# HVO_0214 (L-lactate dehydrogenase) in Haloferax volcanii

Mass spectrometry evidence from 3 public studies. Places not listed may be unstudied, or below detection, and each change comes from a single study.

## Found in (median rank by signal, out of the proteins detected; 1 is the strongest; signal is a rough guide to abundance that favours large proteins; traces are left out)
• cultured cells; rank 110 of 2100 (2 studies, 94 to 140)

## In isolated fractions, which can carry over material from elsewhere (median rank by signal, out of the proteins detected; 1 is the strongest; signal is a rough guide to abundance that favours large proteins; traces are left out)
• cultured cells, soluble fraction; rank 54 of 2200 (1 study)
• cultured cells, membranes; rank 130 of 2200 (1 study)